## Macaca fascicularis DDAH1 (dimethylargininase) [A0A2K5TPG8]

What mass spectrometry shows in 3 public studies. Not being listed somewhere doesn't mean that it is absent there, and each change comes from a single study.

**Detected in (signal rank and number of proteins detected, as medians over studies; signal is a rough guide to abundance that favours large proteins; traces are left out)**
cerebral cortex  rank 160 of 5300 (1 study)
spinal cord  rank 200 of 5200 (1 study)
liver  rank 470 of 4300 (1 study)

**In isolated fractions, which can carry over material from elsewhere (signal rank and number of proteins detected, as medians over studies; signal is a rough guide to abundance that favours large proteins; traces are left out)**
cerebral cortex, synaptosomes  rank 130 of 7900 (1 study)